## Sus scrofa PSME2 – Proteasome activator complex subunit 2

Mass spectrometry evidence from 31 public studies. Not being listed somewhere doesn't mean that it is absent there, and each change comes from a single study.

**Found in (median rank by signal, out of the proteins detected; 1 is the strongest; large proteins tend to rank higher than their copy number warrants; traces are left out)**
- muscle satellite cells  rank 65 of 2700 (1 study)
- jejunum  rank 120 of 3500 (1 study)
- ileum  rank 140 of 3300 (1 study)
- duodenum  rank 170 of 3500 (1 study)
- jejunum  rank 110 of 1300 (1 study)
- peripheral blood mononuclear cells  rank 180 of 2800 (1 study)
- distal colon  rank 210 of 3200 (1 study)
- endometrium  rank 260 of 5100 (1 study)
- jejunum (Sus scrofa domesticus with Porcine epidemic diarrhea virus)  rank 140 of 1300 (1 study)
- pancreatic ductal organoids  rank 360 of 8300 (1 study)
- cecum  rank 400 of 3500 (1 study)
- proximal colon  rank 440 of 3500 (1 study)
- stomach pylorus  rank 410 of 3000 (1 study)
- lung lower lobe  rank 490 of 3200 (1 study)
- right atrium  rank 670 of 5200 (1 study)
- stomach fundus  rank 480 of 2400 (1 study)
- lung upper lobe  rank 580 of 2900 (1 study)
- liver  rank 650 of 3700 (2 studies, 550 to 760)
- lung  rank 700 of 4200 (2 studies, 540 to 860)
- left atrium  rank 800 of 5200 (1 study)
- heart left ventricle  rank 540 of 2400 (2 studies, 520 to 560)
- left ventricle  rank 790 of 5000 (1 study)
- liver  rank 440 of 1500 (1 study)
- pancreas  rank 990 of 6500 (2 studies, 640 to 1400)
- small intestine submucosa  rank 450 of 1300 (1 study)
- airway leukocytes  rank 640 of 2400 (1 study)
- lung  rank 960 of 4600 (1 study)
- right ventricle  rank 1100 of 5000 (1 study)
- kidney  rank 940 of 3300 (1 study)
- triceps brachii muscle  rank 540 of 950 (1 study)
- IPEC-J2 cells (Sus scrofa with Salmonella enterica)  rank 810 of 2100 (1 study)
- vocal fold  rank 720 of 1600 (1 study)
- biceps femoris muscle  rank 560 of 910 (1 study)
- adenohypophysis  rank 970 of 2600 (1 study)
- IPEC-J2 cells  rank 880 of 2000 (1 study)
- skeletal muscle  rank 1200 of 2600 (2 studies, 480 to 2000)
- heart  rank 1300 of 2000 (2 studies, 960 to 1600)
- fermented sausage (Sus scrofa with Lactococcus lactis)  rank 1200 of 1900 (1 study)
- breast  rank 1300 of 2200 (1 study)
- cerebral cortex  rank 2000 of 4600 (1 study)
- caudate nucleus  rank 2200 of 5100 (1 study)
- longissimus dorsi muscle  rank 2200 of 5100 (1 study)
- anterior pituitary cells  rank 2900 of 6400 (1 study)

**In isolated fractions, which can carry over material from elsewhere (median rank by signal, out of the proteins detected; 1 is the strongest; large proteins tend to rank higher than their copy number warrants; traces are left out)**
- liver, cytosol  rank 270 of 1300 (1 study)

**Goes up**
- 6 months vs 0 months old, large-body Lijiang pigs, in longissimus dorsi muscle of large-body Lijiang pigs: 1.8× (n=3)
- Duchenne muscular dystrophy model (DMD exon 52 deletion) vs wild type, in skeletal muscle (tibialis cranialis) of 3.5-month-old pigs: 1.5× (n=3)

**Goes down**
- MIDY (mutant INS gene induced diabetes) vs wild type, in liver of two-year-old female pigs: 2× (n=4)